== Uap1l1 (UDP-N-acetylhexosamine pyrophosphorylase-like protein 1) in Rattus norvegicus ==

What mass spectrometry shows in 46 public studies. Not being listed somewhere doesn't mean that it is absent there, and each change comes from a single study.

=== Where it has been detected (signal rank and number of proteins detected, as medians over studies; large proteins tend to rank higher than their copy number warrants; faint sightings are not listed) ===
  cardiac fibroblasts; no. 580 of 2800 (1 study)
  oligodendrocyte precursor cells; no. 780 of 3400 (1 study)
  kidney; no. 1100 of 6200 (4 studies, 1000 to 1600)
  kidney tubules; no. 1200 of 5900 (1 study)
  left ventricle; no. 1100 of 5400 (1 study)
  right ventricle; no. 1200 of 5300 (1 study)
  RCS cells; no. 930 of 3400 (1 study)
  right atrium; no. 1400 of 5700 (1 study)
  left atrium; no. 1400 of 5600 (1 study)
  PC12 cells; no. 1200 of 3900 (1 study)
  neurointermediate lobe of pituitary; no. 1700 of 7400 (2 studies, 1600 to 1900)
  spinal cord; no. 1700 of 6700 (2 studies, 400 to 3000)
  INS-1 cells; no. 1500 of 5000 (1 study)
  cardiomyocyte-neuron co-culture; no. 1100 of 2500 (1 study)
  heart left ventricle; no. 1300 of 3300 (4 studies, 810 to 1900)
  submandibular gland; no. 1700 of 4700 (1 study)
  heart; no. 1700 of 4600 (5 studies, 1500 to 1800)
  cardiomyocytes; no. 1700 of 4200 (2 studies, 1200 to 2100)
  cochlea; no. 1100 of 2000 (1 study)
  prostate; no. 1700 of 3900 (1 study)
  bone marrow mesenchymal stromal cells; no. 2300 of 7300 (1 study)
  NR8383 cells; no. 2200 of 6000 (1 study)
  urine; no. 1300 of 1900 (1 study)
  cerebellar white matter; no. 2200 of 4900 (1 study)
  trigeminal ganglion; no. 2200 of 4800 (1 study)
  INS-1E cells; no. 3300 of 10000 (1 study)
  frontal cortex; no. 2500 of 5800 (2 studies, 2200 to 2900)
  glomerulus; no. 2700 of 6200 (1 study)
  cerebellum molecular layer; no. 2500 of 5100 (1 study)
  cerebral cortex; no. 2200 of 3900 (1 study)
  lung; no. 3000 of 7600 (2 studies, 2600 to 3400)
  hippocampus; no. 2800 of 5600 (5 studies, 2100 to 3000)
  nucleus accumbens; no. 2600 of 4600 (1 study)
  cultured neuronal cells; no. 3100 of 6300 (1 study)

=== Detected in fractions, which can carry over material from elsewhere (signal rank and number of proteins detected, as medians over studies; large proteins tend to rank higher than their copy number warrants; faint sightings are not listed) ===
  INS-1E cells, cytoplasm; no. 1600 of 6800 (1 study)

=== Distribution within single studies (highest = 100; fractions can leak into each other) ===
  kidney 100, lung 24, testis 11, skeletal muscle 10
  fractions of INS-1E cells: cytoplasm 100, whole 34, membranes 2

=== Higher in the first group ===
  doxorubicin vs saline, in hearts of young Sprague-Dawley rats, males and females pooled: 1.6x (n=6)
  NHE6 knockout vs wild type, in hippocampus of 8.5-month-old male rats: 1.4x (n=7)
  3 days of differentiation vs undifferentiated myoblasts, in membrane-enriched fraction of rat L6 myoblast cell line differentiated into myotubes: 2.6x (n=3)
  7-day myotubes vs undifferentiated myoblasts, in membrane-enriched fraction of rat L6 myoblast cell line differentiated into myotubes: 4.7x (n=3)

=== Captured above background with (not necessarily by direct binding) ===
  AKAP2 immunoprecipitation vs control IgG, in anti-AKAP2 immunoprecipitations from primary rat cardiac fibroblasts: quantified only in AKAP2 IP (n=3)

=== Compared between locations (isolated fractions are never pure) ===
  C6 glioma cells vs astrocytes, in Rattus norvegicus: 1.8x lower (n=11)
  cardiac fibroblasts vs cardiomyocytes, in Rattus norvegicus: 2.7x higher (n=3)
  cytoplasm vs total lysate, in Rattus norvegicus INS-1E cells: 2.2x higher (n=3)
  membrane fraction vs total lysate, in Rattus norvegicus INS-1E cells: 23x lower (n=3)
  kidney vs liver, in Rattus norvegicus: quantified only in kidney (n=3)
  tubules vs glomeruli, after ex vivo perifusion, in Rattus norvegicus: 5x higher (n=3)
  left atrium vs left ventricle, in heart tissue of rats: 1.5x lower (n=3)
  lung vs kidney, in Rattus norvegicus: 4.4x lower (n=4)
  leg muscle vs kidney, in Rattus norvegicus: 8.1x lower (n=4)
  testis vs kidney, in Rattus norvegicus: 8.6x lower (n=4)